## Radial spoke protein RSP9 (Tc00.1047053507649.10), Trypanosoma cruzi

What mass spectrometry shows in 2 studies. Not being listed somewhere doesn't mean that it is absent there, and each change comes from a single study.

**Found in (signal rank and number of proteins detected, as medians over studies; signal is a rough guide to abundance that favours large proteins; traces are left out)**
• epimastigotes	#720 of 7500 (1 study)
• trypomastigotes	#1100 of 3400 (1 study)
• amastigotes	#1800 of 4700 (1 study)
• cultured cells	#1500 of 3200 (1 study)
• cultured cells (Trypanosoma cruzi with Rattus norvegicus)	#1700 of 3100 (1 study)

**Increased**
• metacyclic trypomastigotes vs epimastigotes [Trypanosoma cruzi Sylvio X10 metacyclic trypomastigotes purified from culture vs Trypanosoma cruzi Sylvio X10 epimastigotes from axenic culture]: 3-fold (n=4)
• cell-derived trypomastigotes vs epimastigotes [Trypanosoma cruzi Sylvio X10 cell culture-derived trypomastigotes from infected H9-C2 cardiomyocyte cultures vs Trypanosoma cruzi Sylvio X10 epimastigotes from axenic culture]: 2-fold (n=4)